Rhodotorula toruloides Protein of pyridoxal phosphate phosphatase-related family (RHTO_00822)

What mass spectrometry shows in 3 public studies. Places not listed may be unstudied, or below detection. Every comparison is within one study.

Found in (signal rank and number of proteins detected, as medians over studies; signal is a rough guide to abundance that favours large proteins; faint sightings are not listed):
* cultured cells	rank 920 of 2800 (3 studies, 860 to 1300)

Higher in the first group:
* xylose vs glucose as sole carbon source — Rhodotorula toruloides CBS 14 cells grown in batch bioreactor cultures under nitrogen limitation — 1.5× (n=3)
* adapted strain with 20 mmol/L H2O2 (171 h) vs parental strain without H2O2 (168 h), both in late stationary phase — Rhodotorula toruloides cells grown on xylose in batch bioreactors — 1.9× (n=3)

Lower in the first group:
* 120 h stationary phase vs 48 h exponential phase — Rhodotorula toruloides cells grown on xylose in batch bioreactors — 1.8× (n=3)
* 168 h late stationary phase vs 48 h exponential phase — Rhodotorula toruloides cells grown on xylose in batch bioreactors — 2× (n=3)